PF3D7_1472800 (HSP20-like chaperone, putative) in Plasmodium falciparum [Q8IKB0]

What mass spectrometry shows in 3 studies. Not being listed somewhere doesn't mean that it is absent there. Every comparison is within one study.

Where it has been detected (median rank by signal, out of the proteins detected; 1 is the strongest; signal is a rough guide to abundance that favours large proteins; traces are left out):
- gametocytes  rank 2000 of 4300 (1 study)
- cultured cells  rank 2300 of 3800 (2 studies)
- asexual blood stage (Plasmodium falciparum with Homo sapiens)  rank 3700 of 5900 (1 study)